Septin-7 (SEPT7) in Homo sapiens [E7EPK1]

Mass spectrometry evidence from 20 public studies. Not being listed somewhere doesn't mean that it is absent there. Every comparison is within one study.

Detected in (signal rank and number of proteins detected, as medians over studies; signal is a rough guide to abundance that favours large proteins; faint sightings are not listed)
  prefrontal cortex: no. 87 of 1600 (1 study)
  coronary artery smooth muscle cells: no. 160 of 4000 (1 study)
  hTERT-BJ-5ta fibroblasts: no. 200 of 2300 (1 study)
  SCC61 cells: no. 480 of 3300 (1 study)
  OKF6/TERT1 cells: no. 620 of 4100 (1 study)
  CHME3 cells: no. 920 of 3800 (1 study)
  mitral valve: no. 480 of 780 (1 study)
  LM2 cells: no. 1500 of 7100 (1 study)
  proximal tubular epithelial cells: no. 1500 of 6400 (1 study)
  liver microtissues: no. 780 of 1300 (1 study)
  SQ20B cells: no. 1400 of 3200 (1 study)
  MOLM-13 cells: no. 1600 of 3800 (1 study)
  JSQ-3 cells: no. 1700 of 3300 (1 study)

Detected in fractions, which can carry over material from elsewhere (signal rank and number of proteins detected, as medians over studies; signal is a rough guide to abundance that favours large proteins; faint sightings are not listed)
  middle frontal gyrus, membranes: no. 140 of 1700 (1 study)
  kidney organoids, cellular fraction: no. 350 of 4100 (1 study)
  kidney organoids, extracellular matrix: no. 450 of 3500 (1 study)
  K562 cells, NP-40-soluble fraction: no. 710 of 5400 (1 study)

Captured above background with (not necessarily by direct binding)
  anti-NOP14 pull-down vs isotype IgG control, DMSO-treated cells — antibody pull-downs from DSSO-crosslinked human Jurkat cells — quantified only in NOP14 Ab, DMSO (n=4)
  anti-NOP14 pull-down vs isotype IgG control, cells treated with 10 nM vioprolide A — antibody pull-downs from DSSO-crosslinked human Jurkat cells — quantified only in NOP14 Ab, VioA (n=4)

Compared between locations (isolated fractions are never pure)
  nucleus vs cytosol, resting cells — Homo sapiens CD4+ T cells — 6.5-fold lower (n=3)
  membrane/organelle fraction vs cytosol, resting cells — Homo sapiens CD4+ T cells — 3.8-fold lower (n=3)

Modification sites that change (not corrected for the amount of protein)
  S403 phosphorylation (E7ES33): DYRK1A(WT)-SFB overexpression vs parental — human RPE-1 retinal pigment epithelial cells — 2.1-fold higher (n=4)
  S403 phosphorylation (E7ES33): kinase-dead DYRK1A(K188R)-SFB vs wild-type DYRK1A-SFB overexpression — human RPE-1 retinal pigment epithelial cells — 2.3-fold lower (n=4)
  S404 phosphorylation (E7ES33): DYRK1A(WT)-SFB overexpression vs parental — human RPE-1 retinal pigment epithelial cells — 2.3-fold higher (n=4)
  S404 phosphorylation (E7ES33): kinase-dead DYRK1A(K188R)-SFB vs wild-type DYRK1A-SFB overexpression — human RPE-1 retinal pigment epithelial cells — 2.2-fold lower (n=4)
  T406 phosphorylation (E7ES33): SCF (30 min) vs untreated — human skin-derived mast cells cultured from skin — 2.1-fold lower (n=3)
  T406 phosphorylation (E7ES33): SCF (30 min) vs untreated — human skin-derived mast cells cultured from foreskin tissue — 2.1-fold lower (n=3)
  T406 phosphorylation (E7ES33): 10 µM ALGERNON (72 h) vs untreated — human U251 glioblastoma cells — 1.9-fold lower (n=4)
  T426 phosphorylation (E7EPK1): 8 days vs 0 min of differentiation — human pluripotent stem cells differentiating into cerebral organoids — 1.5-fold higher (n=4)